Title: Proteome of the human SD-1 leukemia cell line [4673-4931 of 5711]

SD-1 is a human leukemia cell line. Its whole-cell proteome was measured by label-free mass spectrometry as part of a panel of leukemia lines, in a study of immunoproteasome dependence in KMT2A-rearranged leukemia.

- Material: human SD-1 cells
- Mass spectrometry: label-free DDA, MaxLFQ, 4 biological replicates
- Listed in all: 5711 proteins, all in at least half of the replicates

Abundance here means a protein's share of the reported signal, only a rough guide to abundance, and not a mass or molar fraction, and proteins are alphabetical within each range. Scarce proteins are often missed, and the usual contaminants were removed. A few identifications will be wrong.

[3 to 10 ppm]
{"Gene": "ABCB6", "Accession": "Q9NP58", "Protein name": "ATP-binding cassette sub-family B member 6"}
{"Gene": "ACAD8", "Accession": "Q9UKU7", "Protein name": "Isobutyryl-CoA dehydrogenase, mitochondrial"}
{"Gene": "ACOT8", "Accession": "O14734", "Protein name": "Acyl-coenzyme A thioesterase 8"}
{"Gene": "ACTR5", "Accession": "Q9H9F9", "Protein name": "Actin-related protein 5"}
{"Gene": "ADA2", "Accession": "Q9NZK5", "Protein name": "Adenosine deaminase 2"}
{"Gene": "AGFG2", "Accession": "O95081", "Protein name": "Arf-GAP domain and FG repeat-containing protein 2"}
{"Gene": "ALG6", "Accession": "Q9Y672", "Protein name": "Dolichyl pyrophosphate Man9GlcNAc2 alpha-1,3-glucosyltransferase"}
{"Gene": "ANKRD10", "Accession": "Q9NXR5", "Protein name": "Ankyrin repeat domain-containing protein 10"}
{"Gene": "ANKRD52", "Accession": "Q8NB46", "Protein name": "Serine/threonine-protein phosphatase 6 regulatory ankyrin repeat subunit C"}
{"Gene": "AP5Z1", "Accession": "O43299", "Protein name": "AP-5 complex subunit zeta-1"}
{"Gene": "ARL2", "Accession": "P36404", "Protein name": "ADP-ribosylation factor-like protein 2"}
{"Gene": "ARMH3", "Accession": "Q5T2E6", "Protein name": "Armadillo-like helical domain-containing protein 3"}
{"Gene": "ARSA", "Accession": "P15289", "Protein name": "Arylsulfatase A"}
{"Gene": "ASRGL1", "Accession": "Q7L266", "Protein name": "Isoaspartyl peptidase/L-asparaginase"}
{"Gene": "ATF7IP", "Accession": "Q6VMQ6", "Protein name": "Activating transcription factor 7-interacting protein 1"}
{"Gene": "ATG5", "Accession": "Q9H1Y0", "Protein name": "Autophagy protein 5"}
{"Gene": "ATPAF2", "Accession": "Q8N5M1", "Protein name": "ATP synthase mitochondrial F1 complex assembly factor 2"}
{"Gene": "ATXN2", "Accession": "Q99700", "Protein name": "Ataxin-2"}
{"Gene": "AVL9", "Accession": "Q8NBF6", "Protein name": "Late secretory pathway protein AVL9 homolog"}
{"Gene": "B3GALT6", "Accession": "Q96L58", "Protein name": "Beta-1,3-galactosyltransferase 6"}
{"Gene": "B3GNT2", "Accession": "Q9NY97", "Protein name": "N-acetyllactosaminide beta-1,3-N-acetylglucosaminyltransferase 2"}
{"Gene": "BAG4", "Accession": "O95429", "Protein name": "BAG family molecular chaperone regulator 4"}
{"Gene": "BET1", "Accession": "O15155", "Protein name": "BET1 homolog"}
{"Gene": "BIN3", "Accession": "Q9NQY0", "Protein name": "Bridging integrator 3"}
{"Gene": "BLOC1S4", "Accession": "Q9NUP1", "Protein name": "Biogenesis of lysosome-related organelles complex 1 subunit 4"}
{"Gene": "BPHL", "Accession": "Q86WA6", "Protein name": "Serine hydrolase BPHL"}
{"Gene": "BRAF", "Accession": "P15056", "Protein name": "Serine/threonine-protein kinase B-raf"}
{"Gene": "BRD1", "Accession": "O95696", "Protein name": "Bromodomain-containing protein 1"}
{"Gene": "C15orf39", "Accession": "Q6ZRI6", "Protein name": "Uncharacterized protein C15orf39"}
{"Gene": "CBLB", "Accession": "Q13191", "Protein name": "E3 ubiquitin-protein ligase CBL-B"}
{"Gene": "CC2D1B", "Accession": "Q5T0F9", "Protein name": "Coiled-coil and C2 domain-containing protein 1B"}
{"Gene": "CCDC117", "Accession": "Q8IWD4", "Protein name": "Coiled-coil domain-containing protein 117"}
{"Gene": "CCDC59", "Accession": "Q9P031", "Protein name": "Thyroid transcription factor 1-associated protein 26"}
{"Gene": "CCDC90B", "Accession": "Q9GZT6", "Protein name": "Coiled-coil domain-containing protein 90B, mitochondrial"}
{"Gene": "CCNL2", "Accession": "Q96S94", "Protein name": "Cyclin-L2"}
{"Gene": "CD200", "Accession": "P41217", "Protein name": "OX-2 membrane glycoprotein"}
{"Gene": "CD33", "Accession": "P20138", "Protein name": "Myeloid cell surface antigen CD33"}
{"Gene": "CD55", "Accession": "P08174", "Protein name": "Complement decay-accelerating factor"}
{"Gene": "CD79B", "Accession": "P40259", "Protein name": "B-cell antigen receptor complex-associated protein beta chain"}
{"Gene": "CD99L2", "Accession": "Q8TCZ2", "Protein name": "CD99 antigen-like protein 2"}
{"Gene": "CDC42BPB", "Accession": "Q9Y5S2", "Protein name": "Serine/threonine-protein kinase MRCK beta"}
{"Gene": "CDCA2", "Accession": "Q69YH5", "Protein name": "Cell division cycle-associated protein 2"}
{"Gene": "CENPC", "Accession": "Q03188", "Protein name": "Centromere protein C"}
{"Gene": "CEP41", "Accession": "Q9BYV8", "Protein name": "Centrosomal protein of 41 kDa"}
{"Gene": "CHAC2", "Accession": "Q8WUX2", "Protein name": "Glutathione-specific gamma-glutamylcyclotransferase 2"}
{"Gene": "CHCHD6", "Accession": "Q9BRQ6", "Protein name": "MICOS complex subunit MIC25"}
{"Gene": "CHCHD7", "Accession": "Q9BUK0", "Protein name": "Coiled-coil-helix-coiled-coil-helix domain-containing protein 7"}
{"Gene": "CHUK", "Accession": "O15111", "Protein name": "Inhibitor of nuclear factor kappa-B kinase subunit alpha"}
{"Gene": "CIAO2A", "Accession": "Q9H5X1", "Protein name": "Cytosolic iron-sulfur assembly component 2A"}
{"Gene": "CNNM3", "Accession": "Q8NE01", "Protein name": "Metal transporter CNNM3"}
{"Gene": "CNPY4", "Accession": "Q8N129", "Protein name": "Protein canopy homolog 4"}
{"Gene": "CNTNAP1", "Accession": "P78357", "Protein name": "Contactin-associated protein 1"}
{"Gene": "COMMD7", "Accession": "Q86VX2", "Protein name": "COMM domain-containing protein 7"}
{"Gene": "COQ7", "Accession": "Q99807", "Protein name": "NADPH-dependent 3-demethoxyubiquinone 3-hydroxylase, mitochondrial"}
{"Gene": "COQ8B", "Accession": "Q96D53", "Protein name": "Atypical kinase COQ8B, mitochondrial"}
{"Gene": "CRACR2A", "Accession": "Q9BSW2", "Protein name": "EF-hand calcium-binding domain-containing protein 4B"}
{"Gene": "CTU2", "Accession": "Q2VPK5", "Protein name": "Cytoplasmic tRNA 2-thiolation protein 2"}
{"Gene": "CYLD", "Accession": "Q9NQC7", "Protein name": "Ubiquitin carboxyl-terminal hydrolase CYLD"}
{"Gene": "DAPK1", "Accession": "P53355", "Protein name": "Death-associated protein kinase 1"}
{"Gene": "DHX34", "Accession": "Q14147", "Protein name": "Probable ATP-dependent RNA helicase DHX34"}
{"Gene": "DHX57", "Accession": "Q6P158", "Protein name": "Putative ATP-dependent RNA helicase DHX57"}
{"Gene": "DMAC2", "Accession": "Q9NW81", "Protein name": "Distal membrane-arm assembly complex protein 2"}
{"Gene": "DNAAF10", "Accession": "Q96MX6", "Protein name": "Dynein axonemal assembly factor 10"}
{"Gene": "DNMT3A", "Accession": "Q9Y6K1", "Protein name": "DNA (cytosine-5)-methyltransferase 3A"}
{"Gene": "DOP1A", "Accession": "Q5JWR5", "Protein name": "Protein DOP1A"}
{"Gene": "DPYD", "Accession": "Q12882", "Protein name": "Dihydropyrimidine dehydrogenase [NADP(+)]"}
{"Gene": "DSCC1", "Accession": "Q9BVC3", "Protein name": "Sister chromatid cohesion protein DCC1"}
{"Gene": "DTL", "Accession": "Q9NZJ0", "Protein name": "Denticleless protein homolog"}
{"Gene": "DUS1L", "Accession": "Q6P1R4", "Protein name": "tRNA-dihydrouridine(16/17) synthase [NAD(P)(+)]-like"}
{"Gene": "DUS2", "Accession": "Q9NX74", "Protein name": "tRNA-dihydrouridine(20) synthase [NAD(P)+]-like"}
{"Gene": "DUSP11", "Accession": "O75319", "Protein name": "RNA/RNP complex-1-interacting phosphatase"}
{"Gene": "DYM", "Accession": "Q7RTS9", "Protein name": "Dymeclin"}
{"Gene": "EDEM3", "Accession": "Q9BZQ6", "Protein name": "ER degradation-enhancing alpha-mannosidase-like protein 3"}
{"Gene": "EFR3A", "Accession": "Q14156", "Protein name": "Protein EFR3 homolog A"}
{"Gene": "ESAM", "Accession": "Q96AP7", "Protein name": "Endothelial cell-selective adhesion molecule"}
{"Gene": "FAM111B", "Accession": "Q6SJ93", "Protein name": "Serine protease FAM111B"}
{"Gene": "FAM234A", "Accession": "Q9H0X4", "Protein name": "Protein FAM234A"}
{"Gene": "FAM241A", "Accession": "Q8N8J7", "Protein name": "Uncharacterized protein FAM241A"}
{"Gene": "FBXL18", "Accession": "Q96ME1", "Protein name": "F-box/LRR-repeat protein 18"}
{"Gene": "FDX2", "Accession": "Q6P4F2", "Protein name": "Ferredoxin-2, mitochondrial"}
{"Gene": "FNDC3B", "Accession": "Q53EP0", "Protein name": "Fibronectin type III domain-containing protein 3B"}
{"Gene": "FOXK2", "Accession": "Q01167", "Protein name": "Forkhead box protein K2"}
{"Gene": "FUCA2", "Accession": "Q9BTY2", "Protein name": "Plasma alpha-L-fucosidase"}
{"Gene": "GCC1", "Accession": "Q96CN9", "Protein name": "GRIP and coiled-coil domain-containing protein 1"}
{"Gene": "GCOM1", "Accession": "H8Y6P7", "Protein name": "DNA-directed RNA polymerase II subunit GRINL1A"}
{"Gene": "GDAP1", "Accession": "Q8TB36", "Protein name": "Ganglioside-induced differentiation-associated protein 1"}
{"Gene": "GFER", "Accession": "P55789", "Protein name": "FAD-linked sulfhydryl oxidase ALR"}
{"Gene": "GFM2", "Accession": "Q969S9", "Protein name": "Ribosome-releasing factor 2, mitochondrial"}
{"Gene": "GMEB1", "Accession": "Q9Y692", "Protein name": "Glucocorticoid modulatory element-binding protein 1"}
{"Gene": "GNG10/DNAJC25", "Accession": "P50151", "Protein name": "Guanine nucleotide-binding protein G(I)/G(S)/G(O) subunit gamma-10"}
{"Gene": "GNG7", "Accession": "O60262", "Protein name": "Guanine nucleotide-binding protein G(I)/G(S)/G(O) subunit gamma-7"}
{"Gene": "GNPDA1", "Accession": "P46926", "Protein name": "Glucosamine-6-phosphate deaminase 1"}
{"Gene": "GPAT4", "Accession": "Q86UL3", "Protein name": "Glycerol-3-phosphate acyltransferase 4"}
{"Gene": "GPM6A", "Accession": "P51674", "Protein name": "Neuronal membrane glycoprotein M6-a"}
{"Gene": "GPS2", "Accession": "Q13227", "Protein name": "G protein pathway suppressor 2"}
{"Gene": "GSKIP", "Accession": "Q9P0R6", "Protein name": "GSK3B-interacting protein"}
{"Gene": "GTF2H3", "Accession": "Q13889", "Protein name": "General transcription factor IIH subunit 3"}
{"Gene": "GTF2H4", "Accession": "Q92759", "Protein name": "General transcription factor IIH subunit 4"}
{"Gene": "GXYLT1", "Accession": "Q4G148", "Protein name": "Glucoside xylosyltransferase 1"}
{"Gene": "HAUS5", "Accession": "O94927", "Protein name": "HAUS augmin-like complex subunit 5"}
{"Gene": "HDAC3", "Accession": "O15379", "Protein name": "Histone deacetylase 3"}
{"Gene": "HDAC6", "Accession": "Q9UBN7", "Protein name": "Protein deacetylase HDAC6"}
{"Gene": "HDGFL3", "Accession": "Q9Y3E1", "Protein name": "Hepatoma-derived growth factor-related protein 3"}
{"Gene": "HIF1AN", "Accession": "Q9NWT6", "Protein name": "Hypoxia-inducible factor 1-alpha inhibitor"}
{"Gene": "HINT3", "Accession": "Q9NQE9", "Protein name": "Adenosine 5'-monophosphoramidase HINT3"}
{"Gene": "HIP1", "Accession": "O00291", "Protein name": "Huntingtin-interacting protein 1"}
{"Gene": "HIRA", "Accession": "P54198", "Protein name": "Protein HIRA"}
{"Gene": "HMGCR", "Accession": "P04035", "Protein name": "3-hydroxy-3-methylglutaryl-coenzyme A reductase"}
{"Gene": "HSCB", "Accession": "Q8IWL3", "Protein name": "Iron-sulfur cluster co-chaperone protein HscB"}
{"Gene": "HSD17B7", "Accession": "P56937", "Protein name": "3-keto-steroid reductase/17-beta-hydroxysteroid dehydrogenase 7"}
{"Gene": "IAH1", "Accession": "Q2TAA2", "Protein name": "Isoamyl acetate-hydrolyzing esterase 1 homolog"}
{"Gene": "INTS8", "Accession": "Q75QN2", "Protein name": "Integrator complex subunit 8"}
{"Gene": "ITM2C", "Accession": "Q9NQX7", "Protein name": "Integral membrane protein 2C"}
{"Gene": "IVNS1ABP", "Accession": "Q9Y6Y0", "Protein name": "Influenza virus NS1A-binding protein"}
{"Gene": "KCTD5", "Accession": "Q9NXV2", "Protein name": "BTB/POZ domain-containing protein KCTD5"}
{"Gene": "KNSTRN", "Accession": "Q9Y448", "Protein name": "Small kinetochore-associated protein"}
{"Gene": "KRIT1", "Accession": "O00522", "Protein name": "Krev interaction trapped protein 1"}
{"Gene": "L3MBTL2", "Accession": "Q969R5", "Protein name": "Lethal(3)malignant brain tumor-like protein 2"}
{"Gene": "LAMC1", "Accession": "P11047", "Protein name": "Laminin subunit gamma-1"}
{"Gene": "LIG4", "Accession": "P49917", "Protein name": "DNA ligase 4"}
{"Gene": "LILRB1", "Accession": "Q8NHL6", "Protein name": "Leukocyte immunoglobulin-like receptor subfamily B member 1"}
{"Gene": "LIME1", "Accession": "Q9H400", "Protein name": "Lck-interacting transmembrane adapter 1"}
{"Gene": "LMAN2L", "Accession": "Q9H0V9", "Protein name": "VIP36-like protein"}
{"Gene": "LPCAT4", "Accession": "Q643R3", "Protein name": "Lysophospholipid acyltransferase LPCAT4"}
{"Gene": "LPGAT1", "Accession": "Q92604", "Protein name": "Acyl-CoA:lysophosphatidylglycerol acyltransferase 1"}
{"Gene": "LRCH2", "Accession": "Q5VUJ6", "Protein name": "Leucine-rich repeat and calponin homology domain-containing protein 2"}
{"Gene": "LRRC58", "Accession": "Q96CX6", "Protein name": "Leucine-rich repeat-containing protein 58"}
{"Gene": "LSR", "Accession": "Q86X29", "Protein name": "Lipolysis-stimulated lipoprotein receptor"}
{"Gene": "LYRM4", "Accession": "Q9HD34", "Protein name": "LYR motif-containing protein 4"}
{"Gene": "LYST", "Accession": "Q99698", "Protein name": "Lysosomal-trafficking regulator"}
{"Gene": "MACROD1", "Accession": "Q9BQ69", "Protein name": "ADP-ribose glycohydrolase MACROD1"}
{"Gene": "MACROH2A2", "Accession": "Q9P0M6", "Protein name": "Core histone macro-H2A.2"}
{"Gene": "MAN1B1", "Accession": "Q9UKM7", "Protein name": "Endoplasmic reticulum mannosyl-oligosaccharide 1,2-alpha-mannosidase"}
{"Gene": "MAPK8/MAPK10", "Accession": "P45983", "Protein name": "Mitogen-activated protein kinase 8"}
{"Gene": "MBD4", "Accession": "O95243", "Protein name": "Methyl-CpG-binding domain protein 4"}
{"Gene": "MEAK7", "Accession": "Q6P9B6", "Protein name": "MTOR-associated protein MEAK7"}
{"Gene": "MED28", "Accession": "Q9H204", "Protein name": "Mediator of RNA polymerase II transcription subunit 28"}
{"Gene": "MED30", "Accession": "Q96HR3", "Protein name": "Mediator of RNA polymerase II transcription subunit 30"}
{"Gene": "MED6", "Accession": "O75586", "Protein name": "Mediator of RNA polymerase II transcription subunit 6"}
{"Gene": "MEF2C", "Accession": "Q06413", "Protein name": "Myocyte-specific enhancer factor 2C"}
{"Gene": "MGA", "Accession": "Q8IWI9", "Protein name": "MAX gene-associated protein"}
{"Gene": "MICALL1", "Accession": "Q8N3F8", "Protein name": "MICAL-like protein 1"}
{"Gene": "MRFAP1", "Accession": "Q9Y605", "Protein name": "MORF4 family-associated protein 1"}
{"Gene": "MRPL35", "Accession": "Q9NZE8", "Protein name": "Large ribosomal subunit protein bL35m"}
{"Gene": "MRTFA", "Accession": "Q969V6", "Protein name": "Myocardin-related transcription factor A"}
{"Gene": "MT-ND1", "Accession": "P03886", "Protein name": "NADH-ubiquinone oxidoreductase chain 1"}
{"Gene": "MTM1", "Accession": "Q13496", "Protein name": "Myotubularin"}
{"Gene": "MTMR12", "Accession": "Q9C0I1", "Protein name": "Myotubularin-related protein 12"}
{"Gene": "MVB12A", "Accession": "Q96EY5", "Protein name": "Multivesicular body subunit 12A"}
{"Gene": "MZT2A", "Accession": "Q6P582", "Protein name": "Mitotic-spindle organizing protein 2A"}
{"Gene": "NCAPH2", "Accession": "Q6IBW4", "Protein name": "Condensin-2 complex subunit H2"}
{"Gene": "NDUFA11", "Accession": "Q86Y39", "Protein name": "NADH dehydrogenase [ubiquinone] 1 alpha subcomplex subunit 11"}
{"Gene": "NEDD1", "Accession": "Q8NHV4", "Protein name": "Protein NEDD1"}
{"Gene": "NEDD4", "Accession": "P46934", "Protein name": "E3 ubiquitin-protein ligase NEDD4"}
{"Gene": "NEK6", "Accession": "Q9HC98", "Protein name": "Serine/threonine-protein kinase Nek6"}
{"Gene": "NF1", "Accession": "P21359", "Protein name": "Neurofibromin"}
{"Gene": "NFKBIE", "Accession": "O00221", "Protein name": "NF-kappa-B inhibitor epsilon"}
{"Gene": "NFRKB", "Accession": "Q6P4R8", "Protein name": "Nuclear factor related to kappa-B-binding protein"}
{"Gene": "NFX1", "Accession": "Q12986", "Protein name": "Transcriptional repressor NF-X1"}
{"Gene": "NFXL1", "Accession": "Q6ZNB6", "Protein name": "NF-X1-type zinc finger protein NFXL1"}
{"Gene": "NIBAN2", "Accession": "Q96TA1", "Protein name": "Protein Niban 2"}
{"Gene": "NUBPL", "Accession": "Q8TB37", "Protein name": "Iron-sulfur cluster transfer protein NUBPL"}
{"Gene": "NXT2", "Accession": "Q9NPJ8", "Protein name": "NTF2-related export protein 2"}
{"Gene": "ORC1", "Accession": "Q13415", "Protein name": "Origin recognition complex subunit 1"}
{"Gene": "OXR1", "Accession": "Q8N573", "Protein name": "Oxidation resistance protein 1"}
{"Gene": "PCBD2", "Accession": "Q9H0N5", "Protein name": "Pterin-4-alpha-carbinolamine dehydratase 2"}
{"Gene": "PDCL", "Accession": "Q13371", "Protein name": "Phosducin-like protein"}
{"Gene": "PDK3", "Accession": "Q15120", "Protein name": "[Pyruvate dehydrogenase (acetyl-transferring)] kinase isozyme 3, mitochondrial"}
{"Gene": "PDSS2", "Accession": "Q86YH6", "Protein name": "All trans-polyprenyl-diphosphate synthase PDSS2"}
{"Gene": "PDZD8", "Accession": "Q8NEN9", "Protein name": "PDZ domain-containing protein 8"}
{"Gene": "PHKG2", "Accession": "P15735", "Protein name": "Phosphorylase b kinase gamma catalytic chain, liver/testis isoform"}
{"Gene": "PIGK", "Accession": "Q92643", "Protein name": "GPI-anchor transamidase"}
{"Gene": "PIK3CG", "Accession": "P48736", "Protein name": "Phosphatidylinositol 4,5-bisphosphate 3-kinase catalytic subunit gamma isoform"}
{"Gene": "PIP4P1", "Accession": "Q86T03", "Protein name": "Type 1 phosphatidylinositol 4,5-bisphosphate 4-phosphatase"}
{"Gene": "PLCB2", "Accession": "Q00722", "Protein name": "1-phosphatidylinositol 4,5-bisphosphate phosphodiesterase beta-2"}
{"Gene": "PLCB3", "Accession": "Q01970", "Protein name": "1-phosphatidylinositol 4,5-bisphosphate phosphodiesterase beta-3"}
{"Gene": "PLSCR1", "Accession": "O15162", "Protein name": "Phospholipid scramblase 1"}
{"Gene": "POLG", "Accession": "P54098", "Protein name": "DNA polymerase subunit gamma-1"}
{"Gene": "POM121C", "Accession": "A8CG34", "Protein name": "Nuclear envelope pore membrane protein POM 121C"}
{"Gene": "POP7", "Accession": "O75817", "Protein name": "Ribonuclease P protein subunit p20"}
{"Gene": "PPP1R11", "Accession": "O60927", "Protein name": "E3 ubiquitin-protein ligase PPP1R11"}
{"Gene": "PPP1R12C", "Accession": "Q9BZL4", "Protein name": "Protein phosphatase 1 regulatory subunit 12C"}
{"Gene": "PRC1", "Accession": "O43663", "Protein name": "Protein regulator of cytokinesis 1"}
{"Gene": "PTPN9", "Accession": "P43378", "Protein name": "Tyrosine-protein phosphatase non-receptor type 9"}
{"Gene": "PUS3", "Accession": "Q9BZE2", "Protein name": "tRNA pseudouridine(38/39) synthase"}
{"Gene": "Q6ZSR9", "Accession": "Q6ZSR9", "Protein name": "Uncharacterized protein FLJ45252"}
{"Gene": "QPCTL", "Accession": "Q9NXS2", "Protein name": "Glutaminyl-peptide cyclotransferase-like protein"}
{"Gene": "RAB24", "Accession": "Q969Q5", "Protein name": "Ras-related protein Rab-24"}
{"Gene": "RAB38", "Accession": "P57729", "Protein name": "Ras-related protein Rab-38"}
{"Gene": "RAB4B", "Accession": "P61018", "Protein name": "Ras-related protein Rab-4B"}
{"Gene": "RAD51", "Accession": "Q06609", "Protein name": "DNA repair protein RAD51 homolog 1"}
{"Gene": "RALB", "Accession": "P11234", "Protein name": "Ras-related protein Ral-B"}
{"Gene": "RALGAPA1", "Accession": "Q6GYQ0", "Protein name": "Ral GTPase-activating protein subunit alpha-1"}
{"Gene": "RAPGEF1", "Accession": "Q13905", "Protein name": "Rap guanine nucleotide exchange factor 1"}
{"Gene": "RBM4B", "Accession": "Q9BQ04", "Protein name": "RNA-binding protein 4B"}
{"Gene": "RBMX2", "Accession": "Q9Y388", "Protein name": "RNA-binding motif protein, X-linked 2"}
{"Gene": "RBPJ", "Accession": "Q06330", "Protein name": "Recombining binding protein suppressor of hairless"}
{"Gene": "RMND1", "Accession": "Q9NWS8", "Protein name": "Required for meiotic nuclear division protein 1 homolog"}
{"Gene": "RMND5A", "Accession": "Q9H871", "Protein name": "E3 ubiquitin-protein transferase RMND5A"}
{"Gene": "RNF31", "Accession": "Q96EP0", "Protein name": "E3 ubiquitin-protein ligase RNF31"}
{"Gene": "RPAP2", "Accession": "Q8IXW5", "Protein name": "Putative RNA polymerase II subunit B1 CTD phosphatase RPAP2"}
{"Gene": "RPP25", "Accession": "Q9BUL9", "Protein name": "Ribonuclease P protein subunit p25"}
{"Gene": "RSRC1", "Accession": "Q96IZ7", "Protein name": "Serine/Arginine-related protein 53"}
{"Gene": "S1PR4", "Accession": "O95977", "Protein name": "Sphingosine 1-phosphate receptor 4"}
{"Gene": "SCRN2", "Accession": "Q96FV2", "Protein name": "Secernin-2"}
{"Gene": "SDR39U1", "Accession": "Q9NRG7", "Protein name": "Epimerase family protein SDR39U1"}
{"Gene": "SELENOS", "Accession": "Q9BQE4", "Protein name": "Selenoprotein S"}
{"Gene": "SENP1", "Accession": "Q9P0U3", "Protein name": "Sentrin-specific protease 1"}
{"Gene": "SERPINB8", "Accession": "P50452", "Protein name": "Serpin B8"}
{"Gene": "SGF29", "Accession": "Q96ES7", "Protein name": "SAGA-associated factor 29"}
{"Gene": "SHFL", "Accession": "Q9NUL5", "Protein name": "Shiftless antiviral inhibitor of ribosomal frameshifting protein"}
{"Gene": "SIK3", "Accession": "Q9Y2K2", "Protein name": "Serine/threonine-protein kinase SIK3"}
{"Gene": "SKP2", "Accession": "Q13309", "Protein name": "S-phase kinase-associated protein 2"}
{"Gene": "SLC16A3", "Accession": "O15427", "Protein name": "Monocarboxylate transporter 4"}
{"Gene": "SLC25A32", "Accession": "Q9H2D1", "Protein name": "Solute carrier family 25 member 32"}
{"Gene": "SLC27A2", "Accession": "O14975", "Protein name": "Long-chain fatty acid transport protein 2"}
{"Gene": "SLC2A3/SLC2A14", "Accession": "P11169", "Protein name": "Solute carrier family 2, facilitated glucose transporter member 3"}
{"Gene": "SLC30A1", "Accession": "Q9Y6M5", "Protein name": "Proton-coupled zinc antiporter SLC30A1"}
{"Gene": "SLC38A10", "Accession": "Q9HBR0", "Protein name": "Solute carrier family 38 member 10"}
{"Gene": "SLC39A14", "Accession": "Q15043", "Protein name": "Metal cation symporter ZIP14"}
{"Gene": "SNX15", "Accession": "Q9NRS6", "Protein name": "Sorting nexin-15"}
{"Gene": "STK3", "Accession": "Q13188", "Protein name": "Serine/threonine-protein kinase 3"}
{"Gene": "STX16", "Accession": "O14662", "Protein name": "Syntaxin-16"}
{"Gene": "SUPT4H1", "Accession": "P63272", "Protein name": "Transcription elongation factor SPT4"}
{"Gene": "TAF8", "Accession": "Q7Z7C8", "Protein name": "Transcription initiation factor TFIID subunit 8"}
{"Gene": "TBC1D1", "Accession": "Q86TI0", "Protein name": "TBC1 domain family member 1"}
{"Gene": "TEX30", "Accession": "Q5JUR7", "Protein name": "Testis-expressed protein 30"}
{"Gene": "TIPIN", "Accession": "Q9BVW5", "Protein name": "TIMELESS-interacting protein"}
{"Gene": "TLK1", "Accession": "Q9UKI8", "Protein name": "Serine/threonine-protein kinase tousled-like 1"}
{"Gene": "TM7SF3", "Accession": "Q9NS93", "Protein name": "Transmembrane 7 superfamily member 3"}
{"Gene": "TMCC3", "Accession": "Q9ULS5", "Protein name": "Transmembrane and coiled-coil domain protein 3"}
{"Gene": "TMEM201", "Accession": "Q5SNT2", "Protein name": "Transmembrane protein 201"}
{"Gene": "TNFAIP3", "Accession": "P21580", "Protein name": "Tumor necrosis factor alpha-induced protein 3"}
{"Gene": "TRAPPC1", "Accession": "Q9Y5R8", "Protein name": "Trafficking protein particle complex subunit 1"}
{"Gene": "TRAPPC13", "Accession": "A5PLN9", "Protein name": "Trafficking protein particle complex subunit 13"}
{"Gene": "TRAPPC6B", "Accession": "Q86SZ2", "Protein name": "Trafficking protein particle complex subunit 6B"}
{"Gene": "TRMT10A", "Accession": "Q8TBZ6", "Protein name": "tRNA methyltransferase 10 homolog A"}
{"Gene": "TTC5", "Accession": "Q8N0Z6", "Protein name": "Tetratricopeptide repeat protein 5"}
{"Gene": "TXNDC15", "Accession": "Q96J42", "Protein name": "Thioredoxin domain-containing protein 15"}
{"Gene": "UCHL1", "Accession": "P09936", "Protein name": "Ubiquitin carboxyl-terminal hydrolase isozyme L1"}
{"Gene": "UNC119", "Accession": "Q13432", "Protein name": "Protein unc-119 homolog A"}
{"Gene": "UNC93B1", "Accession": "Q9H1C4", "Protein name": "Protein unc-93 homolog B1"}
{"Gene": "VEZF1", "Accession": "Q14119", "Protein name": "Vascular endothelial zinc finger 1"}
{"Gene": "VMA12", "Accession": "Q8N511", "Protein name": "Vacuolar ATPase assembly protein VMA12"}
{"Gene": "VMA22", "Accession": "Q96NT0", "Protein name": "Vacuolar ATPase assembly protein VMA22"}
{"Gene": "VMP1", "Accession": "Q96GC9", "Protein name": "Vacuole membrane protein 1"}
{"Gene": "VPS37A", "Accession": "Q8NEZ2", "Protein name": "Vacuolar protein sorting-associated protein 37A"}
{"Gene": "VPS50", "Accession": "Q96JG6", "Protein name": "Syndetin"}
{"Gene": "VRK3", "Accession": "Q8IV63", "Protein name": "Serine/threonine-protein kinase VRK3"}
{"Gene": "WASF1", "Accession": "Q92558", "Protein name": "Actin-binding protein WASF1"}
{"Gene": "WDR7", "Accession": "Q9Y4E6", "Protein name": "WD repeat-containing protein 7"}
{"Gene": "WIPI2", "Accession": "Q9Y4P8", "Protein name": "WD repeat domain phosphoinositide-interacting protein 2"}
{"Gene": "WRNIP1", "Accession": "Q96S55", "Protein name": "ATPase WRNIP1"}
{"Gene": "ZDHHC20", "Accession": "Q5W0Z9", "Protein name": "Palmitoyltransferase ZDHHC20"}
{"Gene": "ZFYVE19", "Accession": "Q96K21", "Protein name": "Abscission/NoCut checkpoint regulator"}
{"Gene": "ZNF106", "Accession": "Q9H2Y7", "Protein name": "Zinc finger protein 106"}
{"Gene": "ZNF384", "Accession": "Q8TF68", "Protein name": "Zinc finger protein 384"}
{"Gene": "ZNF460", "Accession": "Q14592", "Protein name": "Zinc finger protein 460"}
{"Gene": "ZNHIT3", "Accession": "Q15649", "Protein name": "Zinc finger HIT domain-containing protein 3"}